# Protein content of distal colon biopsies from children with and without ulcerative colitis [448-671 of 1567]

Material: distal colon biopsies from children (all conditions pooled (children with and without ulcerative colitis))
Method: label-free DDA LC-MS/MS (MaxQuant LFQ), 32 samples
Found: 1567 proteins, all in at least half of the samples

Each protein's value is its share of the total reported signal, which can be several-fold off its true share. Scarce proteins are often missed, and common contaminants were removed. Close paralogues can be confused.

rank	symbol	protein id	description	amount (%)	detected in
448	SOD2	P04179	Superoxide dismutase [Mn], mitochondrial	0.03	32/32
449	S100A10	P60903	Protein S100-A10	0.029	32/32
450	PSAP	P07602	Prosaposin	0.029	32/32
451	CYC1	P08574	Cytochrome c1, heme protein, mitochondrial	0.029	28/32
452	DECR1	Q16698	2,4-dienoyl-CoA reductase [(3E)-enoyl-CoA-producing], mitochondrial	0.029	32/32
453	LIMA1	Q9UHB6	LIM domain and actin-binding protein 1	0.029	32/32
454	TFF3	Q07654	Trefoil factor 3	0.029	23/32
455	CDH17	Q12864	Cadherin-17	0.029	32/32
456	GPA33	Q99795	Cell surface A33 antigen	0.029	31/32
457	NNT	Q13423	NAD(P) transhydrogenase, mitochondrial	0.029	32/32
458	CAPN1	P07384	Calpain-1 catalytic subunit	0.028	32/32
459	IDH3A	P50213	Isocitrate dehydrogenase [NAD] subunit alpha, mitochondrial	0.028	32/32
460	ITGB2	P05107	Integrin beta-2	0.028	30/32
461	ADH5	P11766	Alcohol dehydrogenase class-3	0.028	32/32
462	NAMPT	P43490	Nicotinamide phosphoribosyltransferase	0.028	31/32
463	HMGN2	P05204	Non-histone chromosomal protein HMG-17	0.028	32/32
464	F13A1	P00488	Coagulation factor XIII A chain	0.028	31/32
465	XRCC6	P12956	X-ray repair cross-complementing protein 6	0.028	30/32
466	DPYSL3	Q14195	Dihydropyrimidinase-related protein 3	0.028	32/32
467	COPG1	Q9Y678	Coatomer subunit gamma-1	0.028	32/32
468	AHCY	P23526	Adenosylhomocysteinase	0.028	31/32
469	UGGT1	Q9NYU2	UDP-glucose:glycoprotein glucosyltransferase 1	0.028	32/32
470	TST	Q16762	Thiosulfate sulfurtransferase	0.028	31/32
471	EEF1B2	P24534	Elongation factor 1-beta	0.028	32/32
472	CTSZ	Q9UBR2	Cathepsin Z	0.027	32/32
473	MYO1C	O00159	Unconventional myosin-Ic	0.027	32/32
474	CCT6A	P40227	T-complex protein 1 subunit zeta	0.027	32/32
475	NDUFS1	P28331	NADH-ubiquinone oxidoreductase 75 kDa subunit, mitochondrial	0.027	32/32
476	NONO	Q15233	Non-POU domain-containing octamer-binding protein	0.027	29/32
477	HSD17B4	P51659	Peroxisomal multifunctional enzyme type 2	0.027	32/32
478	RPS17	P08708	Small ribosomal subunit protein eS17	0.027	32/32
479	SPCS2	Q15005	Signal peptidase complex subunit 2	0.027	32/32
480	SAR1A	Q9NR31	Small COPII coat GTPase SAR1A	0.027	30/32
481	SLC25A24	Q6NUK1	Mitochondrial adenyl nucleotide antiporter SLC25A24	0.027	32/32
482	GSTO1	P78417	Glutathione S-transferase omega-1	0.027	31/32
483	AP2B1	P63010	AP-2 complex subunit beta	0.027	32/32
484	SNRPD2	P62316	Small nuclear ribonucleoprotein Sm D2	0.027	30/32
485	PRDX5	P30044	Peroxiredoxin-5, mitochondrial	0.027	31/32
486	EPRS1	P07814	Bifunctional glutamate/proline--tRNA ligase	0.027	32/32
487	GOT1	P17174	Aspartate aminotransferase, cytoplasmic	0.027	32/32
488	RPL35A	P18077	Large ribosomal subunit protein eL33	0.027	32/32
489	POF1B	Q8WVV4	Protein POF1B	0.026	32/32
490	SEPTIN9	Q9UHD8	Septin-9	0.026	32/32
491	FHL1	Q13642	Four and a half LIM domains protein 1	0.026	32/32
492	SAMHD1	Q9Y3Z3	Deoxynucleoside triphosphate triphosphohydrolase SAMHD1	0.026	31/32
493	MYL12A/MYL12B	P19105	Myosin regulatory light chain 12A	0.026	30/32
494	HINT1	P49773	Adenosine 5'-monophosphoramidase HINT1	0.026	32/32
495	EPPK1	P58107	Epiplakin	0.026	32/32
496	NDUFS3	O75489	NADH dehydrogenase [ubiquinone] iron-sulfur protein 3, mitochondrial	0.025	32/32
497	MTHFD1	P11586	C-1-tetrahydrofolate synthase, cytoplasmic	0.025	32/32
498	ATP5IF1	Q9UII2	ATPase inhibitor, mitochondrial	0.025	32/32
499	HMGB2	P26583	High mobility group protein B2	0.025	32/32
500	LAMC1	P11047	Laminin subunit gamma-1	0.025	32/32
501	TAPBP	O15533	Tapasin	0.025	31/32
502	RAB6A	P20340	Ras-related protein Rab-6A	0.025	32/32
503	SUMO2	P61956	Small ubiquitin-related modifier 2	0.025	32/32
504	SSR4	P51571	Translocon-associated protein subunit delta	0.025	31/32
505	PPP2R1A	P30153	Serine/threonine-protein phosphatase 2A 65 kDa regulatory subunit A alpha isoform	0.025	32/32
506	TPM4	P67936	Tropomyosin alpha-4 chain	0.025	32/32
507	TMPO	P42167	Lamina-associated polypeptide 2, isoforms beta/gamma	0.025	32/32
508	CCT5	P48643	T-complex protein 1 subunit epsilon	0.025	32/32
509	ILF3	Q12906	Interleukin enhancer-binding factor 3	0.025	32/32
510	RAP1B/RAP1BL	P61224	Ras-related protein Rap-1b	0.025	32/32
511	SH3BGRL3	Q9H299	SH3 domain-binding glutamic acid-rich-like protein 3	0.024	22/32
512	REEP5	Q00765	Receptor expression-enhancing protein 5	0.024	32/32
513	PFKL	P17858	ATP-dependent 6-phosphofructokinase, liver type	0.024	32/32
514	SDHB	P21912	Succinate dehydrogenase [ubiquinone] iron-sulfur subunit, mitochondrial	0.024	31/32
515	ACLY	P53396	ATP-citrate synthase	0.024	32/32
516	ATP5MG	O75964	ATP synthase F(0) complex subunit g, mitochondrial	0.024	31/32
517	CBR1	P16152	Carbonyl reductase [NADPH] 1	0.024	32/32
518	RPL36A	P83881	Large ribosomal subunit protein eL42	0.024	30/32
519	CYCS	P99999	Cytochrome c	0.024	31/32
520	IGHV3-7/IGHV3-21/IGHV3-48/…	P01780	Immunoglobulin heavy variable 3-7	0.024	31/32
521	LRRC59	Q96AG4	Leucine-rich repeat-containing protein 59	0.024	32/32
522	DDX39B	Q13838	Spliceosome RNA helicase DDX39B	0.024	32/32
523	SEC61A1/SEC61A2	P61619	Protein transport protein Sec61 subunit alpha isoform 1	0.024	32/32
524	VASP	P50552	Vasodilator-stimulated phosphoprotein	0.024	32/32
525	HBD	P02042	Hemoglobin subunit delta	0.024	32/32
526	ALDH18A1	P54886	Delta-1-pyrroline-5-carboxylate synthase	0.024	32/32
527	SCP2	P22307	Sterol carrier protein 2	0.024	32/32
528	DSTN	P60981	Destrin	0.024	32/32
529	FUBP1	Q96AE4	Far upstream element-binding protein 1	0.024	31/32
530	PCNA	P12004	Proliferating cell nuclear antigen	0.023	32/32
531	RPL37A	P61513	Large ribosomal subunit protein eL43	0.023	32/32
532	MAP4	P27816	Microtubule-associated protein 4	0.023	32/32
533	DDX5	P17844	Probable ATP-dependent RNA helicase DDX5	0.023	32/32
534	CAV1	Q03135	Caveolin-1	0.023	32/32
535	CD44	P16070	CD44 antigen	0.023	32/32
536	SRSF4	Q08170	Serine/arginine-rich splicing factor 4	0.023	32/32
537	GSR	P00390	Glutathione reductase, mitochondrial	0.023	31/32
538	SPCS3	P61009	Signal peptidase complex subunit 3	0.023	30/32
539	ARPC2	O15144	Actin-related protein 2/3 complex subunit 2	0.023	30/32
540	PKP2	Q99959	Plakophilin-2	0.023	32/32
541	GATD3	P0DPI2	Glutamine amidotransferase-like class 1 domain-containing protein 3, mitochondrial	0.023	32/32
542	UFM1	P61960	Ubiquitin-fold modifier 1	0.023	25/32
543	TPD52	P55327	Tumor protein D52	0.022	32/32
544	PDHA1	P08559	Pyruvate dehydrogenase E1 component subunit alpha, somatic form, mitochondrial	0.022	32/32
545	HSPA4	P34932	Heat shock 70 kDa protein 4	0.022	32/32
546	PAICS	P22234	Bifunctional phosphoribosylaminoimidazole carboxylase/phosphoribosylaminoimidazole succinocarboxamide synthetase	0.022	32/32
547	DDX3X	A0A2R8Y5G6	ATP-dependent RNA helicase DDX3X	0.022	32/32
548	SLC25A11	Q02978	Mitochondrial 2-oxoglutarate/malate carrier protein	0.022	32/32
549	CSRP1	P21291	Cysteine and glycine-rich protein 1	0.022	31/32
550	GLOD4	Q9HC38	Glyoxalase domain-containing protein 4	0.022	31/32
551	YWHAQ	P27348	14-3-3 protein theta	0.022	31/32
552	ARF4	P18085	ADP-ribosylation factor 4	0.022	31/32
553	DLST	P36957	Dihydrolipoyllysine-residue succinyltransferase component of 2-oxoglutarate dehydrogenase complex, mitochondrial	0.022	32/32
554	ACSL5	Q9ULC5	Long-chain-fatty-acid--CoA ligase 5	0.022	32/32
555	LTA4H	P09960	Leukotriene A-4 hydrolase	0.022	30/32
556	GNB1	P62873	Guanine nucleotide-binding protein G(I)/G(S)/G(T) subunit beta-1	0.022	27/32
557	DARS1	P14868	Aspartate--tRNA ligase, cytoplasmic	0.021	31/32
558	RNPEP	Q9H4A4	Aminopeptidase B	0.021	30/32
559	PSMA4	P25789	Proteasome subunit alpha type-4	0.021	31/32
560	H1-10	Q92522	Histone H1.10	0.021	32/32
561	PCK2	Q16822	Phosphoenolpyruvate carboxykinase [GTP], mitochondrial	0.021	32/32
562	ST13/ST13P5/ST13P4	P50502	Hsc70-interacting protein	0.021	31/32
563	CAST	P20810	Calpastatin	0.021	32/32
564	ACAT1	P24752	Acetyl-CoA acetyltransferase, mitochondrial	0.021	32/32
565	STAT1	P42224	Signal transducer and activator of transcription 1-alpha/beta	0.021	28/32
566	PDXDC1	Q6P996	Pyridoxal-dependent decarboxylase domain-containing protein 1	0.021	30/32
567	UBE2V1	Q13404	Ubiquitin-conjugating enzyme E2 variant 1	0.021	32/32
568	HLA-DRB1	P01911	HLA class II histocompatibility antigen, DRB1 beta chain	0.021	30/32
569	ELAVL1	Q15717	ELAV-like protein 1	0.021	32/32
570	PSMA6	P60900	Proteasome subunit alpha type-6	0.021	32/32
571	IGLL5/IGLC1	B9A064	Immunoglobulin lambda-like polypeptide 5	0.021	32/32
572	NDUFB9	Q9Y6M9	NADH dehydrogenase [ubiquinone] 1 beta subcomplex subunit 9	0.021	26/32
573	NUMA1	Q14980	Nuclear mitotic apparatus protein 1	0.021	32/32
574	HK2	P52789	Hexokinase-2	0.021	31/32
575	VPS35	Q96QK1	Vacuolar protein sorting-associated protein 35	0.021	32/32
576	GRN	P28799	Progranulin	0.02	32/32
577	OGN	P20774	Mimecan	0.02	32/32
578	RAB14	P61106	Ras-related protein Rab-14	0.02	32/32
579	CLTA	P09496	Clathrin light chain A	0.02	32/32
580	CORO1B	Q9BR76	Coronin-1B	0.02	32/32
581	COL4A1/COL4A5	P02462	Collagen alpha-1(IV) chain	0.02	31/32
582	ALDH1A1	P00352	Aldehyde dehydrogenase 1A1	0.02	31/32
583	LGALS9	O00182	Galectin-9	0.02	31/32
584	AKR1B1	P15121	Aldo-keto reductase family 1 member B1	0.02	32/32
585	HK1	P19367	Hexokinase-1	0.02	32/32
586	ARF3/ARF1	P61204	ADP-ribosylation factor 3	0.02	29/32
587	DBNL	Q9UJU6	Drebrin-like protein	0.02	31/32
588	CD59	P13987	CD59 glycoprotein	0.02	25/32
589	RNH1	P13489	Ribonuclease inhibitor	0.02	31/32
590	TMT1A	Q9H8H3	Thiol S-methyltransferase TMT1A	0.02	29/32
591	COL4A2	P08572	Collagen alpha-2(IV) chain	0.02	29/32
592	CPNE3	O75131	Copine-3	0.02	32/32
593	GSTK1	Q9Y2Q3	Glutathione S-transferase kappa 1	0.02	30/32
594	LSP1	P33241	Lymphocyte-specific protein 1	0.02	31/32
595	LAMP1	P11279	Lysosome-associated membrane glycoprotein 1	0.02	32/32
596	PPP1CA	P62136	Serine/threonine-protein phosphatase PP1-alpha catalytic subunit	0.019	32/32
597	GLG1	Q92896	Golgi apparatus protein 1	0.019	32/32
598	VDAC3	Q9Y277	Non-selective voltage-gated ion channel VDAC3	0.019	31/32
599	SEC31A	O94979	Protein transport protein Sec31A	0.019	31/32
600	OGDH	Q02218	2-oxoglutarate dehydrogenase complex component E1	0.019	32/32
601	TPT1	P13693	Translationally-controlled tumor protein	0.019	30/32
602	RPL27A	P46776	Large ribosomal subunit protein uL15	0.019	30/32
603	APEX1	P27695	DNA repair nuclease/redox regulator APEX1	0.019	32/32
604	EFHD2	Q96C19	EF-hand domain-containing protein D2	0.019	30/32
605	STOM	P27105	Stomatin	0.019	32/32
606	MATR3	P43243	Matrin-3	0.019	31/32
607	MARCKS	P29966	Myristoylated alanine-rich C-kinase substrate	0.019	32/32
608	COX6B1	P14854	Cytochrome c oxidase subunit 6B1	0.019	31/32
609	ITGB4	P16144	Integrin beta-4	0.019	32/32
610	ARL6IP5	O75915	PRA1 family protein 3	0.019	31/32
611	DLAT	P10515	Dihydrolipoyllysine-residue acetyltransferase component of pyruvate dehydrogenase complex, mitochondrial	0.018	32/32
612	HIBCH	Q6NVY1	3-hydroxyisobutyryl-CoA hydrolase, mitochondrial	0.018	32/32
613	PDHB	P11177	Pyruvate dehydrogenase E1 component subunit beta, mitochondrial	0.018	30/32
614	VARS1	P26640	Valine--tRNA ligase	0.018	30/32
615	APOA2	P02652	Apolipoprotein A-II	0.018	32/32
616	PPA1	Q15181	Inorganic pyrophosphatase	0.018	30/32
617	SERPINH1	P50454	Serpin H1	0.018	31/32
618	CORO1C	Q9ULV4	Coronin-1C	0.018	31/32
619	RAB10	P61026	Ras-related protein Rab-10	0.018	32/32
620	ECHS1	P30084	Enoyl-CoA hydratase, mitochondrial	0.018	28/32
621	CYBB	P04839	NADPH oxidase 2	0.018	32/32
622	CHCHD3	Q9NX63	MICOS complex subunit MIC19	0.018	32/32
623	HLA-C	P10321	HLA class I histocompatibility antigen, C alpha chain	0.018	30/32
624	FKBP1A	P62942	Peptidyl-prolyl cis-trans isomerase FKBP1A	0.018	27/32
625	SUCLA2	Q9P2R7	Succinate--CoA ligase [ADP-forming] subunit beta, mitochondrial	0.018	32/32
626	PAPSS2	O95340	Bifunctional 3'-phosphoadenosine 5'-phosphosulfate synthase 2	0.018	32/32
627	DSG2	Q14126	Desmoglein-2	0.018	31/32
628	SHMT2	P34897	Serine hydroxymethyltransferase, mitochondrial	0.018	32/32
629	UQCRH	P07919	Cytochrome b-c1 complex subunit 6, mitochondrial	0.018	30/32
630	SLC25A1	P53007	Tricarboxylate transport protein, mitochondrial	0.017	29/32
631	RTCB	Q9Y3I0	RNA-splicing ligase RtcB homolog	0.017	30/32
632	HNRNPH3	P31942	Heterogeneous nuclear ribonucleoprotein H3	0.017	32/32
633	ARPC5	O15511	Actin-related protein 2/3 complex subunit 5	0.017	32/32
634	ORM1	P02763	Alpha-1-acid glycoprotein 1	0.017	31/32
635	RTN4	Q9NQC3	Reticulon-4	0.017	30/32
636	CASP1	P29466	Caspase-1	0.017	32/32
637	ATP6V1B2	P21281	V-type proton ATPase subunit B, brain isoform	0.017	32/32
638	TRIM28	Q13263	Transcription intermediary factor 1-beta	0.017	32/32
639	ERH	P84090	Enhancer of rudimentary homolog	0.017	31/32
640	TNC	P24821	Tenascin	0.017	30/32
641	PSMA5	P28066	Proteasome subunit alpha type-5	0.017	30/32
642	RPL21	P46778	Large ribosomal subunit protein eL21	0.017	30/32
643	EIF3L	Q9Y262	Eukaryotic translation initiation factor 3 subunit L	0.017	32/32
644	PSMA2	P25787	Proteasome subunit alpha type-2	0.016	32/32
645	TPP1	O14773	Tripeptidyl-peptidase 1	0.016	24/32
646	ITGA6	P23229	Integrin alpha-6	0.016	31/32
647	ANP32A	P39687	Acidic leucine-rich nuclear phosphoprotein 32 family member A	0.016	30/32
648	GC	P02774	Vitamin D-binding protein	0.016	32/32
649	RPL35	P42766	Large ribosomal subunit protein uL29	0.016	29/32
650	ZYX	Q15942	Zyxin	0.016	32/32
651	CTTN	Q14247	Src substrate cortactin	0.016	32/32
652	USO1	O60763	General vesicular transport factor p115	0.016	32/32
653	TRA2B	P62995	Transformer-2 protein homolog beta	0.016	32/32
654	IVD	P26440	Isovaleryl-CoA dehydrogenase, mitochondrial	0.016	31/32
655	ILK	Q13418	Scaffold protein ILK	0.016	32/32
656	SNX3	O60493	Sorting nexin-3	0.016	32/32
657	LCN2	P80188	Neutrophil gelatinase-associated lipocalin	0.016	18/32
658	SEC23A	Q15436	Protein transport protein Sec23A	0.016	32/32
659	LPP	Q93052	Lipoma-preferred partner	0.015	32/32
660	CP	P00450	Ceruloplasmin	0.015	29/32
661	RPS15	P62841	Small ribosomal subunit protein uS19	0.015	30/32
662	LGALS3BP	Q08380	Galectin-3-binding protein	0.015	31/32
663	HSD17B12	Q53GQ0	Very-long-chain 3-oxoacyl-CoA reductase	0.015	31/32
664	ESD	P10768	S-formylglutathione hydrolase	0.015	32/32
665	H1-3	P16402	Histone H1.3	0.015	32/32
666	CAPNS1	P04632	Calpain small subunit 1	0.015	30/32
667	TSPO	P30536	Translocator protein	0.015	30/32
668	SSBP1	Q04837	Single-stranded DNA-binding protein, mitochondrial	0.015	30/32
669	PSMA7/PSMA8	O14818	Proteasome subunit alpha type-7	0.015	27/32
670	ALDH1B1	P30837	Aldehyde dehydrogenase X, mitochondrial	0.015	32/32
671	STAT3	P40763	Signal transducer and activator of transcription 3	0.015	29/32